Title: At1g07700 (Thioredoxin-like 4, chloroplastic) in Arabidopsis thaliana

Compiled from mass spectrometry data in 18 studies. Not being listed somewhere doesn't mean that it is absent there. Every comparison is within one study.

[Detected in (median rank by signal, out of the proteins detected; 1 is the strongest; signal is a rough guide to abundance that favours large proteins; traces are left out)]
- whole plant  no. 1900 of 7300 (2 studies, 1600 to 2200)
- leaf  no. 1200 of 2700 (6 studies, 1000 to 1800)
- leaf epidermis  no. 2400 of 3700 (1 study)
- shoot  no. 2900 of 5200 (2 studies, 2800 to 2900)
- seedling  no. 3200 of 6100 (5 studies, 2500 to 3400)

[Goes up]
- 24 h white light vs 0 h (etiolated), in whole seedlings of Arabidopsis thaliana Col-0 grown 3 days in the dark: 1.9-fold (n=3)
- 48 h white light vs 0 h (etiolated), in whole seedlings of Arabidopsis thaliana Col-0 grown 3 days in the dark: 3.8-fold (n=3)
- 72 h white light vs 0 h (etiolated), in whole seedlings of Arabidopsis thaliana Col-0 grown 3 days in the dark: 3.9-fold (n=3)
- 96 h white light vs 0 h (etiolated), in whole seedlings of Arabidopsis thaliana Col-0 grown 3 days in the dark: 3.6-fold (n=3)
- carbon starvation vs control with carbon, in atg8 nine-gene mutant, in Arabidopsis thaliana plants: 4.6-fold (n=4)

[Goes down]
- carbon starvation vs control with carbon, in atg5 knockout, in Arabidopsis thaliana plants: 2.8-fold (n=4)